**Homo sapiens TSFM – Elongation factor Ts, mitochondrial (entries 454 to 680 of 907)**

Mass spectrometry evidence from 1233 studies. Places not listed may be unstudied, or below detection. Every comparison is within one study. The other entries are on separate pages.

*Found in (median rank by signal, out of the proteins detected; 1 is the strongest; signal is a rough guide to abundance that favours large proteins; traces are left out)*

* cardiac endothelial cells — no. 2400 of 8400 (1 study)
* GAMG cells — no. 2200 of 7000 (2 studies, 2100 to 2200)
* coronary artery endothelial cells — no. 1600 of 3900 (4 studies, 1100 to 2100)
* HFFF-TERT fibroblasts (Homo sapiens with Vaccinia virus) — no. 2200 of 6900 (2 studies, 1700 to 2600)
* HFFF-TERT fibroblasts — no. 2200 of 6900 (2 studies, 1700 to 2600)
* mature monocyte-derived dendritic cells (Homo sapiens with human herpesvirus 2) — no. 1600 of 3800 (1 study)
* premotor cortex — no. 1600 of 3700 (1 study)
* trophoblast stem cells — no. 1900 of 5200 (2 studies, 1700 to 2100)
* EOL-1 cells — no. 2000 of 5900 (1 study)
* nasal mucosa — no. 1700 of 4000 (1 study)
* left ventricle myocardium — no. 1400 of 2700 (2 studies, 1000 to 1700)
* OE33 cells — no. 1800 of 4600 (2 studies, 1400 to 2100)
* Kasumi-1 cells — no. 1800 of 4500 (3 studies, 1100 to 2000)
* KG-1 cells — no. 2100 of 6000 (1 study)
* parietal cortex — no. 1600 of 3700 (1 study)
* regulatory T cells — no. 1500 of 3100 (1 study)
* hippocampus — no. 1700 of 4100 (4 studies, 980 to 3200)
* RD cells (Homo sapiens with Enterovirus A71) — no. 1400 of 2600 (1 study)
* D283 Med cells — no. 2600 of 9600 (1 study)
* RPE1 cells — no. 1800 of 4600 (3 studies, 1400 to 2400)
* occipital cortex — no. 1600 of 3800 (1 study)
* cerebellum — no. 1600 of 3500 (4 studies, 1500 to 2400)
* THP-1 macrophages — no. 1900 of 4900 (7 studies, 1500 to 2600)
* HSB-2 cells — no. 1500 of 3300 (1 study)
* MCF7-TR cells — no. 1500 of 3100 (1 study)
* induced regulatory T cells — no. 1600 of 3500 (1 study)
* substantia nigra — no. 1900 of 5000 (2 studies, 1600 to 2200)
* right atrium — no. 1900 of 5200 (2 studies, 1700 to 2200)
* hippocampal graft (Homo sapiens with Mus musculus) — no. 2300 of 7600 (1 study)
* EGI-1 cells — no. 2000 of 5800 (1 study)
* high-grade glioma — no. 1800 of 4600 (1 study)
* EBC-1 cells — no. 1900 of 5000 (2 studies)
* skin-derived mast cells — no. 1700 of 4100 (1 study)
* PANC-1 and stellate cell co-culture — no. 1300 of 2200 (1 study)
* organotypic epidermis — no. 2200 of 6700 (1 study)
* ME-1 cells — no. 2000 of 5800 (1 study)
* UPMD2 cells — no. 1500 of 3200 (1 study)
* QH cells — no. 1600 of 3500 (1 study)
* CCRF-CEM cells — no. 1600 of 3600 (1 study)
* 1411H cells — no. 1200 of 2100 (1 study)
* pancreatic tumor — no. 2500 of 8200 (2 studies, 2200 to 2700)
* Flp-In T-REx 293 cells — no. 2500 of 8300 (1 study)
* lung — no. 2100 of 5800 (5 studies, 860 to 3100)
* WPMY-1 cells — no. 1500 of 3100 (1 study)
* hTERT-BJ-5ta fibroblasts — no. 1300 of 2300 (1 study)
* HPB-ALL cells — no. 1600 of 3200 (1 study)
* alveolar type 2 epithelial cells — no. 1400 of 2600 (1 study)
* skeletal muscle — no. 1500 of 3000 (9 studies, middle half 1400 to 1500)
* rectal cancer — no. 1700 of 4000 (1 study)
* HCCLM3 cells — no. 2100 of 5800 (1 study)
* MUTZ-3 cells — no. 1800 of 4200 (1 study)
* activated CD4+ T cells — no. 1600 of 3400 (1 study)
* iPSC-derived myoblasts — no. 2100 of 5700 (1 study)
* dentate gyrus — no. 1900 of 4900 (1 study)
* ALL-SIL cells — no. 1600 of 3300 (1 study)
* KARPAS-45 cells — no. 1600 of 3400 (1 study)
* intrahepatic cholangiocarcinoma cell lines — no. 1400 of 2700 (1 study)
* HFE145 cells — no. 1400 of 2400 (1 study)
* CHLA-266 cells — no. 1400 of 2700 (1 study)
* occipital artery — no. 1800 of 4200 (1 study)
* BPH1 cells — no. 1100 of 1600 (1 study)
* LOUCY cells — no. 1700 of 3600 (1 study)
* BxPC-3 cells — no. 1600 of 3400 (2 studies)
* T cells — no. 1800 of 4200 (6 studies, 760 to 2300)
* IGROV1 cells — no. 2000 of 5200 (1 study)
* SNU-387 cells — no. 2200 of 6300 (2 studies, 1300 to 3100)
* iPSC-derived macrophages — no. 1900 of 4500 (4 studies, 1500 to 2100)
* pancreatic neuroendocrine neoplasm — no. 2300 of 7000 (1 study)
* 2102Ep cells — no. 1600 of 3200 (1 study)
* renal proximal tubular epithelial cells (Homo sapiens with BK polyomavirus) — no. 2400 of 7500 (1 study)
* GSC456 glioblastoma stem cells — no. 2400 of 7000 (1 study)
* endometrium — no. 1800 of 4000 (1 study)
* bronchial epithelial cells — no. 1900 of 4600 (2 studies, 1300 to 2500)
* SCC13 cells — no. 1900 of 4400 (1 study)
* telencephalic organoids — no. 2200 of 5900 (1 study)
* renal proximal tubular epithelial cells — no. 2500 of 7500 (1 study)
* conventional CD4+ T cells — no. 1500 of 3000 (1 study)
* iPSC-derived astrocytes (Homo sapiens with JC polyomavirus) — no. 2500 of 7600 (1 study)
* bone marrow mesenchymal progenitor cells — no. 1700 of 3500 (1 study)
* white matter — no. 2400 of 6900 (1 study)
* naive T cells — no. 2100 of 5400 (1 study)
* HGEK-16 gingival keratinocytes (Homo sapiens with Aggregatibacter actinomycetemcomitans) — no. 1600 of 3300 (1 study)
* PeTa cells — no. 1700 of 3700 (1 study)
* HBLAK cells — no. 1400 of 2400 (1 study)
* A431/CCKBR cells — no. 1700 of 3500 (1 study)
* THP-1 macrophages (Homo sapiens with Vaccinia virus) — no. 2400 of 7200 (1 study)
* umbilical vein endothelial cells — no. 2100 of 5600 (4 studies, 1700 to 2400)
* WM-266-4 cells — no. 1400 of 2500 (1 study)
* embryonic stem cells — no. 2400 of 7200 (5 studies, 1300 to 3200)
* Hs 766T cells — no. 1500 of 2700 (1 study)
* Huh-7 Lunet cells — no. 1500 of 2700 (1 study)
* LN-229 cells — no. 1500 of 2900 (1 study)
* jejunal mucosa — no. 2300 of 6400 (1 study)
* KURAMOCHI cells — no. 2100 of 5100 (1 study)
* SK-BR-3 cells — no. 2200 of 5600 (3 studies, 1200 to 3100)
* 143B cells — no. 1900 of 4500 (1 study)
* brown adipocytes — no. 1600 of 3100 (1 study)
* adipose-derived stem cells — no. 1600 of 3100 (1 study)
* cancer-associated fibroblasts — no. 2400 of 6700 (2 studies, 1800 to 2900)
* brain microvascular endothelial cells — no. 2000 of 4900 (5 studies, 1900 to 2200)
* SCC61 cells — no. 1700 of 3300 (1 study)
* cardiac microtissue — no. 1700 of 3300 (1 study)
* tumor — no. 2300 of 6200 (1 study)
* pheochromocytoma cells — no. 1800 of 3600 (1 study)
* urinary bladder — no. 2000 of 4600 (1 study)
* colon mucosa — no. 1900 of 4200 (3 studies, 1800 to 2800)
* nasal epithelium ALI culture — no. 1900 of 4300 (1 study)
* Capan-2 cells — no. 1400 of 2400 (3 studies, 1300 to 1500)
* mesenchymal stem cells — no. 2300 of 6300 (3 studies, 1300 to 2500)
* SW1710 cells — no. 1500 of 2500 (1 study)
* JHOC-5 cells — no. 2400 of 6900 (2 studies, 2300 to 2600)
* brain — no. 2100 of 5100 (3 studies, 1300 to 3000)
* hTERT RPE-1 cells — no. 2500 of 7100 (3 studies, 2200 to 4100)
* UT-7 cells — no. 2300 of 5900 (1 study)
* HFF-1 cells — no. 2200 of 5400 (3 studies, 2000 to 2500)
* liver — no. 2100 of 4800 (18 studies, middle half 1900 to 2200)
* MelJuSo cells — no. 2100 of 5000 (2 studies, 1400 to 2900)
* CD3+ T cells — no. 1700 of 3100 (1 study)
* SW1990 cells — no. 2500 of 7000 (1 study)
* macrophages — no. 1800 of 3600 (2 studies, 1400 to 2200)
* sensorimotor cortex — no. 1700 of 3200 (1 study)
* olfactory bulb — no. 1600 of 2700 (1 study)
* fibroblasts (Homo sapiens with Murine respirovirus) — no. 2600 of 7300 (1 study)
* glioblastoma stem cells — no. 1600 of 2900 (2 studies, 1600 to 1700)
* nasal epithelium ALI culture (Homo sapiens with Severe acute respiratory syndrome coronavirus 2) — no. 2000 of 4300 (1 study)
* fibroblasts — no. 2300 of 5700 (6 studies, 1200 to 2800)
* MFM223 and MDA-MB-231 cells — no. 2500 of 6900 (1 study)
* CFPAC-1 cells — no. 1400 of 2300 (1 study)
* medulloblastoma — no. 2700 of 7700 (2 studies, 1700 to 3600)
* skeletal muscle fibers — no. 1500 of 2300 (2 studies, 1400 to 1500)
* lentoid bodies — no. 2900 of 8700 (1 study)
* pluripotent stem cell-derived neurons — no. 2000 of 4100 (1 study)
* SeAx cells — no. 1800 of 3500 (1 study)
* muscle-tendon tissue — no. 1700 of 3000 (1 study)
* stem cell-derived cerebral organoids — no. 2300 of 5600 (1 study)
* HFFF-TERT fibroblasts (Homo sapiens with Human betaherpesvirus 5) — no. 2600 of 7000 (2 studies, 2400 to 2800)
* temporal artery — no. 2000 of 4200 (1 study)
* BeWo b30 cells — no. 2000 of 4000 (1 study)
* RPTEC/TERT1 cells — no. 2000 of 4000 (1 study)
* SW480 and SW620 cells — no. 1900 of 3700 (1 study)
* P12-ICHIKAWA cells — no. 1800 of 3300 (1 study)
* synovial membrane — no. 2600 of 7000 (1 study)
* WI-38 cells — no. 1600 of 2500 (1 study)
* iris — no. 1600 of 2800 (1 study)
* CaOV3 cells — no. 2200 of 5000 (1 study)
* MDA-MB-231 cells — no. 2200 of 4900 (27 studies, middle half 1800 to 3000)
* middle temporal gyrus — no. 1800 of 3200 (1 study)
* ARPE-19 cells — no. 2600 of 6600 (2 studies, 2400 to 2700)
* colorectal tumor — no. 2000 of 4000 (5 studies, 1300 to 3100)
* bronchial epithelial cells (Homo sapiens with Severe acute respiratory syndrome coronavirus 2) — no. 2300 of 5400 (1 study)
* soleus muscle — no. 2200 of 4700 (2 studies, 750 to 3600)
* intestinal organoid monolayers (Homo sapiens with microbial community) — no. 2600 of 6300 (1 study)
* lung tumor — no. 2200 of 4700 (5 studies, 1400 to 3000)
* iPSC-derived retinal pigment epithelium — no. 2800 of 7600 (1 study)
* H9 embryonic stem cells — no. 2200 of 4600 (1 study)
* KCNR cells — no. 3000 of 8700 (1 study)
* kidney organoids — no. 2000 of 3800 (2 studies, 1900 to 2100)
* skin fibroblasts — no. 2000 of 3900 (8 studies, middle half 1800 to 2400)
* C1R cells — no. 1500 of 2200 (1 study)
* IMR-90 cells — no. 2800 of 7500 (1 study)
* HaCaT cells (Homo sapiens with Human alphaherpesvirus 1) — no. 2500 of 5800 (1 study)
* internal thoracic artery endothelial cells — no. 1800 of 3000 (1 study)
* NCH82 cells — no. 1700 of 2600 (1 study)
* SUIT-2 cells — no. 1600 of 2500 (1 study)
* SNU-423 cells — no. 2700 of 6600 (1 study)
* bone marrow mesenchymal stromal cells — no. 2300 of 4800 (2 studies, 1700 to 2900)
* CD8+ T cell clones — no. 1800 of 2800 (1 study)
* skeletal muscle myotubes — no. 1900 of 3400 (2 studies, 1600 to 2300)
* peripheral blood leukocytes — no. 2100 of 4100 (1 study)
* oral squamous cell carcinoma — no. 2200 of 4600 (1 study)
* ES-2 cells — no. 2300 of 4800 (1 study)
* Mast97 cells — no. 3100 of 8700 (1 study)
* cytotrophoblast progenitor cells — no. 1800 of 2900 (1 study)
* U251 cells — no. 2400 of 5400 (3 studies, 2000 to 2500)
* THP-1 cells (Homo sapiens with Mycobacterium marinum) — no. 1800 of 3100 (1 study)
* HFFF-TERT fibroblasts (Homo sapiens with human cytomegalovirus) — no. 2500 of 5800 (1 study)
* HPAC cells — no. 2200 of 4300 (2 studies, 1400 to 2900)
* glioblastoma tumor — no. 1900 of 3100 (1 study)
* prostate cancer organoids — no. 2800 of 7100 (1 study)
* thoracic aorta — no. 2800 of 6800 (1 study)
* transplanted colon organoids — no. 2300 of 4700 (1 study)
* temporal lobe — no. 2100 of 3800 (1 study)
* iPSC-derived cortical neurons — no. 2500 of 5500 (2 studies, 1900 to 3100)
* pancreatic β-like cell spheroids — no. 1600 of 2400 (1 study)
* Tig120 fibroblasts — no. 2000 of 3500 (1 study)
* frontal cortex — no. 2100 of 3900 (4 studies, 1300 to 3200)
* foreskin fibroblasts — no. 2400 of 5100 (2 studies, 1800 to 3100)
* sputum — no. 1700 of 2600 (1 study)
* B cells — no. 2400 of 4900 (2 studies, 1400 to 3400)
* KG-1a cells — no. 2600 of 6000 (1 study)
* exocrine pancreas — no. 2600 of 5800 (2 studies, 2200 to 3000)
* skin — no. 2500 of 5200 (3 studies, 2200 to 2500)
* Burkitt lymphoma tumor — no. 2400 of 4900 (1 study)
* SKM-1 cells — no. 2700 of 6000 (1 study)
* OE19 cells — no. 2000 of 3200 (1 study)
* breast — no. 2800 of 6600 (2 studies, 1800 to 3800)
* bile duct — no. 2400 of 4600 (1 study)
* bronchial epithelial cells (Homo sapiens with Severe acute respiratory syndrome-related coronavirus) — no. 2600 of 5400 (1 study)
* esophagus — no. 2700 of 5900 (2 studies, 2100 to 3200)
* RERF-LC-KJ cells — no. 2000 of 3300 (1 study)
* ABC-1 cells — no. 2000 of 3300 (1 study)
* colon — no. 2400 of 4600 (4 studies, 2100 to 3000)
* RMG-1 cells — no. 1800 of 2500 (1 study)
* urothelial cells — no. 3100 of 7500 (1 study)
* placental villi (Homo sapiens with Zika virus) — no. 2000 of 3200 (1 study)
* MAST109 cells — no. 3300 of 8700 (1 study)
* testis — no. 2700 of 5700 (1 study)
* cardiac fibroblasts — no. 2300 of 3900 (1 study)
* right atrial appendage — no. 2300 of 3900 (1 study)
* urothelial cells (Homo sapiens with BK polyomavirus) — no. 3200 of 7500 (1 study)
* pancreatic islets — no. 2800 of 5800 (2 studies, 2700 to 2900)
* Panc 10.05 cells — no. 2700 of 5500 (1 study)
* MRC-5 cells (Homo sapiens with Simian adenovirus Y25 with Severe acute respiratory syndrome coronavirus 2) — no. 2800 of 5900 (1 study)
* skin tumor — no. 3000 of 6500 (1 study)
* urothelial tumor cells — no. 2300 of 3700 (1 study)
* dermal microvascular endothelial cells — no. 3000 of 6700 (2 studies, 2500 to 3600)
* liver spheroids — no. 2900 of 5900 (1 study)
* cortical organoids — no. 2600 of 4900 (4 studies, 1800 to 3600)
* iPSC-derived midbrain progenitor cells — no. 3100 of 6700 (1 study)
* CD4+CCR6+ T cells — no. 2700 of 5000 (1 study)
* synovial fibroblasts — no. 2900 of 6000 (1 study)
* pleura — no. 2800 of 5500 (1 study)
* motor cortex — no. 2100 of 3000 (1 study)
* AGS cells — no. 2800 of 5300 (3 studies, 2000 to 3100)
* cartilage chondrocytes — no. 2100 of 3100 (1 study)
* coronary artery smooth muscle cells — no. 2300 of 3600 (2 studies, 2000 to 2600)
* peripheral blood mononuclear cells — no. 3000 of 6100 (4 studies, 1200 to 3200)